Title: pitA, Phosphate transporter, Acinetobacter baumannii

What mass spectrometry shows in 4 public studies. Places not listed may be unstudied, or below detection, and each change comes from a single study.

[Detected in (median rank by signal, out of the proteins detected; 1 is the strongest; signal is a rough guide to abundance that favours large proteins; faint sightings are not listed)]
- cultured cells — rank 1100 of 2300 (1 study)

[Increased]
- cultured Acinetobacter baumannii multi-drug resistant environmental strain AB472 cells grown in LB broth | lyophilized vs flash-frozen cell pellets before bead-beating | quantified only in Lyophilized (n=5)

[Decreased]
- whole-cell lysates of Acinetobacter baumannii AB5075 grown in LB | surA skp degP triple knockout vs wild type | quantified only in wild type (n=3)

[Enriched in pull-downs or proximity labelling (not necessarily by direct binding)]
- Acinetobacter baumannii ATCC 17978 cultures, streptavidin pull-downs after photoaffinity labelling | 1x MIC photoaffinity probe with UV vs DMSO control without probe | quantified only in 1x probe (n=4)